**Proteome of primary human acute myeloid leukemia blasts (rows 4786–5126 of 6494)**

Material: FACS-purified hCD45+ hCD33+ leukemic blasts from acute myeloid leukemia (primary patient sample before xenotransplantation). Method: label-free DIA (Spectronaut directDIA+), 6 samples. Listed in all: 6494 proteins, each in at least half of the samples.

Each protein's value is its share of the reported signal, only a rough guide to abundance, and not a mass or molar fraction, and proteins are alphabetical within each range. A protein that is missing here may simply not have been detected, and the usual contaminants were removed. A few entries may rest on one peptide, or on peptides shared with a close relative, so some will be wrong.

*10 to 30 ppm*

AAK1
ABCC4
ABHD2
ABITRAM
ACP2
AFF1
AGMAT
AKT1
ALKBH3
AMZ2
AP4B1
AP4E1
AP4M1
ARFGEF1
ARID1A
ARL15
ARPC5
ARSD
ASXL2
ATF7
ATG2B
ATG5
ATP8A1
B3GAT3
B3GNT2
BAG2
BAHCC1
BCR
BMP2K
BRAP
BRD9
BUD23
C11orf68
C1GALT1
C8orf33
C9orf72
C9orf78
CABIN1
CACTIN
CARMIL2
CASTOR2
CAVIN2
CBX8
CCPG1
CD109
CD84
CD99
Cdk14
CDKAL1
CENPL
CENPQ
CEP192
CFAP298
CHAF1B
CHCHD2
CHD2
CHML
Chmp5
CIB1
CIT
CLEC11A
CLMN
CNN3
COG4
COMMD1
COQ9
COX18
CPD
CPQ
CROCC
CRYBB1
DAP
DAPK1
DCAF1
DCAF11
DEPDC5
DHRS13
DHX58
DMAP1
DNAJC14
DNAJC16
DNAJC21
DOCK1
DPH2
DPH5
DTWD2
E2F3
ECSIT
EEIG2
EIF3J
EIF4H
ELF2
ELP4
ENSA
EPB41L3
Epn1
ERBIN
ERG
ESF1
EZH2
FAM98C
Fbxl3
FOXP1
FRY
Gabarapl1
GANC
GAPT
GAS7
GDPD1
GGCX
GINS1
Gins2
GMPR
GNA11
GNB1L
GNPTG
GOLGA7
GOSR2
GPATCH4
GPATCH8
GPBP1
GRK2
GSTM3
GTF2H2C
GTF3A
HELZ2
HENMT1
HMGXB4
HOMER3
HPS4
HSF1
HSPA13
IL1RN
IMPACT
IQCB1
ISCA1
IST1
JAK2
JAK3
KATNA1
KDM6A
KIFBP
KNTC1
KRI1
LRRC14
LSM14B
LTB4R
MAP2K5
MAP3K11
MAP4K5
MAPDA
MAPK1
MAPRE2
MBD4
MED14
MED4
MED6
MFSD1
MGLL
MICU1
MIER1
MINDY1
MIX23
MKI67
MLH3
MMTAG2
MPP7
MPZL1
MRPL42
MRPL49
MRPL57
MRPS6
MTF2
MTFMT
MTMR9
MTRF1
MYO5A
MYSM1
NAA10
NAB2
NDOR1
NDRG2
NDUFAF3
NDUFAF6
NFXL1
NME4
NOP53
NOSIP
NPR3
NQO1
NSMCE3
NT5DC3
NUDT9
OCLN
ODF2
OS9
PABPN1
PACS2
PADI2
PANK2
PARP12
PCGF6
PDCD7
PFDN2
PFKFB2
PGGT1B
PGS1
PHC2
PHF8
PHPT1
PHYH
PIEZO1
PIGO
PIK3R6
PILRA
PISD
Pitpnc1
PKD2
PLSCR3
PNPLA2
POLA1
POLDIP2
POLE2
POLRMT
POM121
PPP1R12C
PPP1R9B
PPP2R1B
PPP4R3B
PRKCA
PRPSAP1
PRXL2A
PTCD1
PUS7
PWP1
PXMP4
PYROXD2
QSOX2
RAB31
RABEP2
RAMAC
RAPGEF1
RAVER2
RCL1
RELCH
RFK
RHBDF2
RIDA
RIPOR1
RNASE2
RPAP1
RPL22L1
RPS6KC1
RSRC1
RWDD1
Sap30l
SENP7
SERGEF
SERPING1
Sestd1
SFSWAP
SIL1
SIN3B
SKI
SLC35A4
SLU7
Smad5
SMARCD1
SMARCD2
SMG1
SMG5
SMYD4
SNX18
SNX9
SQLE
SQSTM1
SRSF4
ST3GAL4
STARD3
SUSD1
SUV39H2
SZRD1
TAB1
TAF1
TASOR2
TBC1D10B
TBP
TCF12
TEP1
TFB1M
TFB2M
TIAL1
TLR5
TMCO4
TMEM102
TMEM201
TMEM68
TMEM87B
TMPPE
TNPO2
TOMM22
TOP3B
TPSB2/TPSAB1
TRIM13
TRIM59
TRMT11
TRUB1
TTI2
TTPAL
TUSC2
TUT4
TYW1
UBE2O
UBE2S
UBE2V1
UBL4A
UBL5
ULK3
UPP1
VBP1
VMA12
VMP1
VPS13B
VPS26A
VPS41
WASHC2A
WDR13
WDR45B
XPNPEP3
YBX1
ZBTB44
ZCCHC17
ZFP91
ZFYVE26
ZMYM4
ZNF579
ZNF644
ZNF668
ZNF740
ZNF8
ZWILCH